Title: Mus musculus Complement C1q tumor necrosis factor-related protein 7 (C1qtnf7)

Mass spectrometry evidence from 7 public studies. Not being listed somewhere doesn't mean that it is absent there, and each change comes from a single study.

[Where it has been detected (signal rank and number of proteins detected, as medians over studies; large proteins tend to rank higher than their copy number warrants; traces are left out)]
aorta — #2700 of 4600 (2 studies, 2600 to 2900)
thoracic aorta — #4200 of 7900 (1 study)
lung — #4400 of 7100 (2 studies, 2700 to 6000)
subcutaneous adipose tissue — #5800 of 8700 (1 study)
visceral adipose tissue — #5800 of 8700 (1 study)

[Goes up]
whole aorta of Srf-floxed mice treated with tamoxifen; smooth muscle Srf knockout vs Cre-negative control: 2.4x (n=6)
quiescent primary lung fibroblasts from mice, grown to confluence in culture; 32 °C vs 37 °C, both in 350 mOsm/l medium: 1.7x (n=2)